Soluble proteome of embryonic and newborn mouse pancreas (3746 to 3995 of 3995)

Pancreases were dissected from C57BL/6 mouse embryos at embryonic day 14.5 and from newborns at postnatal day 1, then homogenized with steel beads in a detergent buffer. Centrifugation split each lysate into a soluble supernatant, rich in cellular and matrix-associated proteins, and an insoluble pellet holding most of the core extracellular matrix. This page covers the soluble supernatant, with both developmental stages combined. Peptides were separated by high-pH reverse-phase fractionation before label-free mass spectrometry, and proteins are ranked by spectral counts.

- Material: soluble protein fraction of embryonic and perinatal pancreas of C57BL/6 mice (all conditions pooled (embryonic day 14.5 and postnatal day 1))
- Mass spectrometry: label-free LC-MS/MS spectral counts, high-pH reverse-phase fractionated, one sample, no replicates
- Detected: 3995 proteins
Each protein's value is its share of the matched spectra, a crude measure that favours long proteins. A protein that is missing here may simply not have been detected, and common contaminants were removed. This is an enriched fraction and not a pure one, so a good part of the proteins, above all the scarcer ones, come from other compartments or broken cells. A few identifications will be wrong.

rank	gene name	name	amount (ppm)	usual location
3746	Pdlim5	PDZ and LIM domain protein 5	28	postsynaptic density and presynapse
3747	Fam193a	Protein FAM193A	28	
3748	Lsm14b	Protein LSM14 homolog B	28	cytoplasm and cytoplasmic ribonucleoprotein granule
3749	Cstf2t	Cleavage stimulation factor subunit 2 tau variant	28	nucleus
3750	Stk25	Serine/threonine-protein kinase 25	28	cytoplasm and Golgi
3751	Mtmr9	Myotubularin-related protein 9	28	cytoplasm and cell projection
3752	Fam234b	Protein FAM234B	28	membrane and Golgi
3753	Endod1	Endonuclease domain-containing 1 protein	28	secreted
3754	Cnot2	CCR4-NOT transcription complex subunit 2	28	cytoplasm and nucleus
3755	Cfap410	Cilia- and flagella-associated protein 410	28	cell projection and cilium
3756	Micu2	Calcium uptake protein 2, mitochondrial	28	mitochondrion
3757	Trmt6	tRNA (adenine(58)-N(1))-methyltransferase non-catalytic subunit TRM6	28	nucleus
3758	Tab1	TGF-beta-activated kinase 1 and MAP3K7-binding protein 1	28	cytoplasm and cytosol
3759	Slc38a2	Sodium-coupled neutral amino acid symporter 2	28	cell membrane
3760	Rbm28	RNA-binding protein 28	28	nucleus and nucleolus
3761	Tshz3	Teashirt homolog 3	28	nucleus and cell projection
3762	Vps37a	Vacuolar protein sorting-associated protein 37A	28	late endosome membrane and nucleus
3763	Eif2b5	Translation initiation factor eIF2B subunit epsilon	28	cytoplasm and cytosol
3764	Slain2	SLAIN motif-containing protein 2	28	cytoplasm and cytoskeleton
3765	Dis3l2	DIS3-like exonuclease 2	28	cytoplasm and p-body
3766	Noxa1	NADPH oxidase activator 1	28	cytoplasm and cell membrane
3767	Plekho2	Pleckstrin homology domain-containing family O member 2	28	
3768	Fermt3	Fermitin family homolog 3	28	cell projection and podosome
3769	Anln	Anillin	28	nucleus and cytoplasm
3770	P3h4	Endoplasmic reticulum protein SC65	28	endoplasmic reticulum
3771	Otud6b	Deubiquitinase OTUD6B	28	
3772	Fanci	Fanconi anemia group I protein homolog	28	nucleus and cytoplasm
3773	Appl1	DCC-interacting protein 13-alpha	28	early endosome membrane and nucleus
3774	Mrpl58	Large ribosomal subunit protein mL62	28	mitochondrion
3775	Chmp7	Charged multivesicular body protein 7	28	cytoplasm and nucleus
3776	Tcf25	Ribosome quality control complex subunit TCF25	28	nucleus and cytoplasm
3777	Lrrc8c	Volume-regulated anion channel subunit LRRC8C	28	cell membrane and endoplasmic reticulum
3778	Washc1	WASH complex subunit 1	28	early endosome membrane and recycling endosome membrane
3779	Zgpat	Zinc finger CCCH-type with G patch domain-containing protein	28	nucleus
3780	Hgh1	Protein HGH1 homolog	28	
3781	Chd9	Chromodomain-helicase-DNA-binding protein 9	28	cytoplasm and nucleus
3782	Antxr2	Anthrax toxin receptor 2	28	membrane
3783	Vps13c	Intermembrane lipid transfer protein VPS13C	28	mitochondrion and lipid droplet
3784	Gpsm1	G-protein-signaling modulator 1	28	cytoplasm and cytosol
3785	Exoc3	Exocyst complex component 3	28	cytoplasm and perinuclear region
3786	Extl3	Exostoses (Multiple)-like 3	28	
3787	Bckdhb	2-oxoisovalerate dehydrogenase subunit beta, mitochondrial	28	mitochondrion
3788	Med16	Mediator of RNA polymerase II transcription subunit 16	28	nucleus
3789	Kif1a	Kinesin-like protein KIF1A	28	
3790	Ranbp10	Ran-binding protein 10	28	cytoplasm and nucleus
3791	Fmnl3	Formin-like protein 3	28	cytoplasm and cell membrane
3792	Fbxo22	F-box only protein 22	28	cytoplasm and myofibril
3793	Dzip3	E3 ubiquitin-protein ligase DZIP3	28	cytoplasm
3794	Ccdc93	Coiled-coil domain-containing protein 93	28	early endosome
3795	Tsc2	Tuberin	28	
3796	Sytl5	Synaptotagmin-like protein 5	28	membrane
3797	Mfn2	Mitofusin-2	28	mitochondrion
3798	Sdad1	Protein SDA1 homolog	28	nucleus and nucleolus
3799	Ddx10	Probable ATP-dependent RNA helicase DDX10	28	cytoplasm and nucleus
3800	Ttc9c	Tetratricopeptide repeat protein 9C	28	
3801	Pdk1	[Pyruvate dehydrogenase (acetyl-transferring)] kinase isozyme 1, mitochondrial	28	mitochondrion
3802	Gns	N-acetylglucosamine-6-sulfatase	28	lysosome
3803	Ccny	Cyclin-Y	28	cell membrane
3804	Mrps35	Small ribosomal subunit protein mS35	28	mitochondrion
3805	Nceh1	Neutral cholesterol ester hydrolase 1	28	cell membrane and microsome
3806	Tsen34	tRNA-splicing endonuclease subunit Sen34	28	nucleus and nucleolus
3807	Vrk2	Serine/threonine-protein kinase VRK2	28	cytoplasm and endoplasmic reticulum
3808	Iqcb1	IQ calmodulin-binding motif-containing protein 1	28	cytoplasm and cytoskeleton
3809	Daam1	Disheveled-associated activator of morphogenesis 1	28	cytoplasm and cytoskeleton
3810	Nkx2-2	Homeobox protein Nkx-2.2	28	
3811	Agap3	Arf-GAP with GTPase, ANK repeat and PH domain-containing protein 3	28	cytoplasm
3812	Imp4	U3 small nucleolar ribonucleoprotein protein IMP4	28	nucleus and nucleolus
3813	Cavin3	Caveolae-associated protein 3	28	cytoplasm and cytosol
3814	Ncoa5	Nuclear receptor coactivator 5	28	nucleus
3815	Tsc1	Hamartin	28	lysosome and cytoplasm
3816	Lactb	Serine beta-lactamase-like protein LACTB, mitochondrial	28	mitochondrion
3817	Rab27a	Ras-related protein Rab-27A	28	membrane and melanosome
3818	Trappc4	Trafficking protein particle complex subunit 4	28	postsynaptic cell membrane and Golgi
3819	Exosc9	Exosome complex component RRP45	28	cytoplasm and nucleus
3820	Ngly1	Peptide-N(4)-(N-acetyl-beta-glucosaminyl)asparagine amidase	28	cytoplasm
3821	Ccdc86	Coiled-coil domain-containing protein 86	28	nucleus and chromosome
3822	Ssna1	Microtubule nucleation factor SSNA1	28	nucleus and cytoplasm
3823	Orc3	Origin recognition complex subunit 3	28	nucleus and chromosome
3824	Mlh1	DNA mismatch repair protein Mlh1	28	nucleus and chromosome
3825	Atr	Serine/threonine-protein kinase ATR	28	nucleus and chromosome
3826	Mbnl1	Muscleblind-like protein 1	28	nucleus and cytoplasm
3827	Qtrt1	Queuine tRNA-ribosyltransferase catalytic subunit 1	28	cytoplasm and mitochondrion
3828	Kifc1	Kinesin-like protein KIFC1	28	nucleus and cytoplasm
3829	Rad18	E3 ubiquitin-protein ligase RAD18	28	nucleus and cytoplasm
3830	Dctpp1	dCTP pyrophosphatase 1	28	cytoplasm and cytosol
3831	Ecsit	Evolutionarily conserved signaling intermediate in Toll pathway, mitochondrial	28	cytoplasm and nucleus
3832	Plod2	Procollagen-lysine,2-oxoglutarate 5-dioxygenase 2	28	rough endoplasmic reticulum membrane
3833	Nrk	Nik-related protein kinase	28	
3834	Lypla2	Acyl-protein thioesterase 2	28	cytoplasm
3835	Incenp	Inner centromere protein	28	chromosome and centromere
3836	Ncdn	Neurochondrin	28	cytoplasm and cytosol
3837	Gys1	Glycogen [starch] synthase, muscle	28	
3838	Orc1	Origin recognition complex subunit 1	28	nucleus
3839	Itpr2	Inositol 1,4,5-trisphosphate-gated calcium channel ITPR2	28	endoplasmic reticulum and cytoplasmic vesicle
3840	Top3b	DNA topoisomerase 3-beta-1	28	
3841	Slc25a20	Mitochondrial carnitine/acylcarnitine carrier protein	28	mitochondrion
3842	Pak1ip1	p21-activated protein kinase-interacting protein 1	28	nucleus and nucleolus
3843	Mrps15	Small ribosomal subunit protein uS15m	28	mitochondrion
3844	Telo2	Telomere length regulation protein TEL2 homolog	28	cytoplasm and membrane
3845	Carhsp1	Calcium-regulated heat stable protein 1	28	cytoplasm and p-body
3846	Rbm5	RNA-binding protein 5	28	nucleus
3847	Mettl13	eEF1A lysine and N-terminal methyltransferase	28	cytoplasm and nucleus
3848	Ppan	Suppressor of SWI4 1 homolog	28	nucleus and nucleolus
3849	Wdr7	WD repeat-containing protein 7	28	
3850	Kif2c	Kinesin-like protein KIF2C	28	cytoplasm and cytoskeleton
3851	Wac	WW domain-containing adapter protein with coiled-coil	28	nucleus
3852	Map4k3	Mitogen-activated protein kinase kinase kinase kinase 3	28	
3853	Gatb	Glutamyl-tRNA(Gln) amidotransferase subunit B, mitochondrial	28	mitochondrion
3854	Wdr6	tRNA (34-2'-O)-methyltransferase regulator WDR6	28	cytoplasm
3855	Pmf1	Polyamine-modulated factor 1	28	nucleus and chromosome
3856	Mrpl49	Large ribosomal subunit protein mL49	28	mitochondrion
3857	Gmfb	Glia maturation factor beta	28	
3858	Ppil4	Peptidyl-prolyl cis-trans isomerase-like 4	28	nucleus
3859	Ppp1r12a	Protein phosphatase 1 regulatory subunit 12A	28	cytoplasm and cytoskeleton
3860	Commd8	COMM domain-containing protein 8	28	cytoplasm and nucleus
3861	Cmss1	Protein CMSS1	28	
3862	Eral1	GTPase Era, mitochondrial	28	mitochondrion
3863	Emc4	ER membrane protein complex subunit 4	28	endoplasmic reticulum
3864	Srsf9	Serine/arginine-rich splicing factor 9	28	nucleus
3865	Arl2	ADP-ribosylation factor-like protein 2	28	mitochondrion and cytoplasm
3866	Lsm12	Protein LSM12	28	cytoplasm
3867	Wdr89	WD repeat-containing protein 89	28	
3868	Eef1e1	Eukaryotic translation elongation factor 1 epsilon-1	28	cytoplasm and nucleus
3869	Ifrd2	Interferon-related developmental regulator 2	28	
3870	Evpl	Envoplakin	28	cell junction and desmosome
3871	Ehhadh	Peroxisomal bifunctional enzyme	28	peroxisome
3872	Pwwp3a	PWWP domain-containing DNA repair factor 3A	28	nucleus
3873	Helz	Probable helicase with zinc finger domain	28	nucleus
3874	Rab12	Ras-related protein Rab-12	28	
3875	Ercc2	TFIIH basal transcription factor complex helicase XPD subunit	28	
3876	Nsmce4a	Protein Nsmce4a	28	
3877	Evl	Ena/VASP-like protein	28	
3878	Armcx4	Protein Armcx4	28	
3879	Vps53	Vacuolar protein sorting-associated protein 53 homolog	28	
3880	Abcc4	Protein Abcc4	28	
3881	Kif23	Kinesin-like protein KIF23	28	nucleus and cytoplasm
3882	Bod1l	Biorientation of chromosomes in cell division protein 1-like 1	28	chromosome
3883	Pibf1	Protein Pibf1	28	
3884	Kidins220	Protein Kidins220	28	
3885	Arhgap17	Rho GTPase-activating protein 17	28	
3886	Cd97	CD97 antigen	28	
3887	Eml2	Echinoderm microtubule-associated protein-like 2	28	cytoplasm and cytoskeleton
3888	Cog3	Conserved oligomeric Golgi complex subunit 3	28	
3889	Wnk2	Serine/threonine-protein kinase WNK2	28	
3890	Fam172a	Protein FAM172A	28	
3891	Dock9	Dedicator of cytokinesis protein 9	28	
3892	Srgap3	SLIT-ROBO Rho GTPase-activating protein 3	28	
3893	Msh3	DNA mismatch repair protein Msh3	28	
3894	Prrc2b	Protein PRRC2B	28	
3895	Tenm3	Odd Oz/ten-m homolog 3 (Drosophila)	28	
3896	Osbpl11	Oxysterol-binding protein	28	
3897	Samd4b	Protein Smaug homolog 2	28	
3898	Itgb5	Integrin beta	28	
3899	Phax	Phosphorylated adapter RNA export protein	28	
3900	Meis1	Homeobox protein Meis1	28	
3901	Kmt2b	Histone-lysine N-methyltransferase 2B	28	nucleus
3902	Exoc7	Exocyst complex component 7	28	cytoplasm and cytosol
3903	Necap2	Adaptin ear-binding coat-associated protein 2	28	
3904	Stau2	Double-stranded RNA-binding protein Staufen homolog 2	28	
3905	Ehbp1	EH domain-binding protein 1	28	cytoplasm and membrane
3906	Rbm33	RNA-binding protein 33	28	
3907	Mapre3	Microtubule-associated protein RP/EB family member 3	28	
3908	Lrrfip2	Leucine-rich repeat flightless-interacting protein 2	28	
3909	Iqgap3	Protein Iqgap3	28	
3910	Pklr	Pyruvate kinase	28	
3911	Ppp1r9a	Protein Ppp1r9a	28	
3912	Rxrb	Retinoic acid receptor RXR-beta	28	
3913	A1cf	APOBEC1 complementation factor	28	nucleus and endoplasmic reticulum
3914	Sh3glb2	Endophilin-B2	28	cytoplasm
3915	Afg3l1	Mitochondrial inner membrane m-AAA protease component AFG3L1	28	mitochondrion
3916	Fam171a2	Protein FAM171A2	28	membrane
3917	Lsp1	Lymphocyte-specific protein 1	28	
3918	Celsr2	Cadherin EGF LAG seven-pass G-type receptor 2	28	cell membrane
3919	Usp8	Ubiquitin carboxyl-terminal hydrolase 8	28	
3920	Man1b1	Endoplasmic reticulum mannosyl-oligosaccharide 1,2-alpha-mannosidase	28	endoplasmic reticulum
3921	Map7d1	MAP7 domain-containing protein 1	28	
3922	Rap1gap	Rap1 GTPase-activating protein 1	28	Golgi
3923	Shroom2	Protein Shroom2	28	apical cell membrane and cell junction
3924	Med1	Mediator of RNA polymerase II transcription subunit 1	28	
3925	Ube2j2	Ubiquitin-conjugating enzyme E2 J2	28	
3926	Phactr2	Protein Phactr2	28	
3927	Uprt	Uracil phosphoribosyltransferase homolog	28	cytoplasm and nucleus
3928	Ythdc2	3'-5' RNA helicase YTHDC2	28	cytoplasm and perinuclear region
3929	Sbno1	Protein strawberry notch homolog 1	28	
3930	Rbm34	RNA-binding protein 34	28	nucleus and nucleolus
3931	Tpmt	Thiopurine S-methyltransferase	28	
3932	Vangl2	Vang-like 2 (Van gogh, Drosophila), isoform CRA_b	28	
3933	Ccdc8	Coiled-coil domain-containing protein 8 homolog	28	cytoplasm and cytoskeleton
3934	Zfpm1	Zinc finger protein ZFPM1	28	nucleus
3935	Srpk2	SRSF protein kinase 2	28	cytoplasm and nucleus
3936	Grk6	G protein-coupled receptor kinase 6	28	membrane
3937	Brd7	Bromodomain-containing protein 7	28	nucleus and chromosome
3938	Trim3	Tripartite motif-containing protein 3	28	
3939	Zfp444	Protein Zfp444	28	
3940	Llgl2	LLGL scribble cell polarity complex component 2	28	cytoplasm
3941	Smyd5	Protein-lysine N-trimethyltransferase SMYD5	28	cytoplasm
3942	Alg11	GDP-Man:Man(3)GlcNAc(2)-PP-Dol alpha-1,2-mannosyltransferase	28	endoplasmic reticulum
3943	Nol9	Polynucleotide 5'-hydroxyl-kinase NOL9	28	nucleus and nucleolus
3944	Snx27	Sorting nexin-27	28	early endosome membrane and cytoplasm
3945	Tax1bp1	Tax1-binding protein 1 homolog	28	cytoplasm and mitochondrion
3946	Arhgef40	Rho guanine nucleotide exchange factor 40	28	cytoplasm
3947	Ccnh	Cyclin-H	28	
3948	Nrf1	Nuclear respiratory factor 1	28	
3949	Itgb2	Integrin beta	28	
3950	Nufip2	FMR1-interacting protein NUFIP2	28	nucleus and cytoplasm
3951	Sdr39u1	Epimerase family protein SDR39U1	28	
3952	Synrg	Synergin gamma	28	cytoplasm and cytosol
3953	Rabl6	Rab-like protein 6	28	nucleus and cytoplasm
3954	Flot2	Flotillin-2	28	cell membrane and membrane
3955	Aplp2	Amyloid-like protein 2	28	
3956	Tbc1d1	TBC1 domain family member 1	28	nucleus
3957	Bcar1	Breast cancer anti-estrogen resistance protein 1	28	cell junction and focal adhesion
3958	Itih3	Inter-alpha-trypsin inhibitor heavy chain H3	28	secreted
3959	Map3k7	Mitogen-activated protein kinase kinase kinase 7	28	cytoplasm and cell membrane
3960	Trim27	Zinc finger protein RFP	28	nucleus and cytoplasm
3961	Commd3	COMM domain-containing protein 3	28	cytoplasm and nucleus
3962	Mea1	Male-enhanced antigen 1	28	
3963	Ugt8	2-hydroxyacylsphingosine 1-beta-galactosyltransferase	28	membrane and endoplasmic reticulum
3964	Isy1	Pre-mRNA-splicing factor ISY1 homolog	28	nucleus
3965	Hs1bp3	HCLS1-binding protein 3	28	
3966	Cnnm3	Metal transporter CNNM3	28	cell membrane
3967	Padi2	Protein-arginine deiminase type-2	28	cytoplasm
3968	Kdm5c	Lysine-specific demethylase 5C	28	nucleus
3969	Coro1a	Coronin-1A	28	cytoplasm and cytoskeleton
3970	Me1	NADP-dependent malic enzyme	28	cytoplasm
3971	Cdh3	Cadherin-3	28	cell membrane
3972	Gba1	Lysosomal acid glucosylceramidase	28	lysosome
3973	Hmbs	Porphobilinogen deaminase	28	cytoplasm and cytosol
3974	Gfus	GDP-L-fucose synthase	28	
3975	Gsta4	Glutathione S-transferase A4	28	cytoplasm
3976	Pik3r1	Phosphatidylinositol 3-kinase regulatory subunit alpha	28	
3977	Vcam1	Vascular cell adhesion protein 1	28	cell membrane and secreted
3978	Nedd1	Protein NEDD1	28	cytoplasm and cytoskeleton
3979	Ephx2	Bifunctional epoxide hydrolase 2	28	cytoplasm and peroxisome
3980	Ptpn1	Tyrosine-protein phosphatase non-receptor type 1	28	endoplasmic reticulum
3981	Stat5b	Signal transducer and activator of transcription 5B	28	cytoplasm and nucleus
3982	Serpine2	Glia-derived nexin	28	secreted and extracellular space
3983	Abcd1	ATP-binding cassette sub-family D member 1	28	peroxisome and mitochondrion
3984	Mapkapk2	MAP kinase-activated protein kinase 2	28	cytoplasm and nucleus
3985	Ppox	Protoporphyrinogen oxidase	28	mitochondrion
3986	Acot8	Acyl-coenzyme A thioesterase 8	28	peroxisome
3987	Pkn1	Serine/threonine-protein kinase N1	28	cytoplasm and nucleus
3988	Nfyc	Nuclear transcription factor Y subunit gamma	28	nucleus
3989	Ext2	Exostosin-2	28	Golgi and endoplasmic reticulum
3990	Stx4	Syntaxin-4	28	cell membrane and cell projection
3991	Csrp1	Cysteine and glycine-rich protein 1	28	nucleus
3992	Rbbp6	E3 ubiquitin-protein ligase RBBP6	28	nucleus and nucleolus
3993	Dtymk	Thymidylate kinase	28	
3994	Eif2ak2	Interferon-induced, double-stranded RNA-activated protein kinase	28	cytoplasm and nucleus
3995	Plpbp	Pyridoxal phosphate homeostasis protein	28	